== Tb927.11.3240, T-complex protein 1, zeta subunit, putative, Trypanosoma brucei ==

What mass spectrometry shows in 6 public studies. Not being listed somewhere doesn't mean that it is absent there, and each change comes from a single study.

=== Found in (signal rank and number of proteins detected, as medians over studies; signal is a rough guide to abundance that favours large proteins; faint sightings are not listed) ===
bloodstream form [no. 220 of 3900 (1 study)]
cultured cells [no. 240 of 3700 (4 studies, 48 to 300)]

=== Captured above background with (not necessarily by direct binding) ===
anti-GFP pull-downs from cryomilled Trypanosoma brucei cells | TbVPS23 pull-down vs untagged control pull-down | 2.4-fold (n=2)